SH3BGRL – Adapter SH3BGRL, Bos taurus [Q58DU7]

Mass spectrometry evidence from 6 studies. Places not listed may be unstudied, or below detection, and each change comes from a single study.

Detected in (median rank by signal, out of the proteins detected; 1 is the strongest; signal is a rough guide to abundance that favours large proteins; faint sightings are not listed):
  myoblasts; no. 530 of 4800 (1 study)
  liver; no. 420 of 720 (1 study)
  testis; no. 1200 of 4400 (1 study)
  kidney; no. 1900 of 5200 (1 study)
  anterior pituitary; no. 1900 of 3800 (1 study)
  granulosa cells; no. 2800 of 4100 (1 study)

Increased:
  conventional differentiation medium vs undifferentiated myoblasts in myoblast medium, in primary bovine myoblast lines derived from skeletal muscle and expanded in culture: 2× (n=2)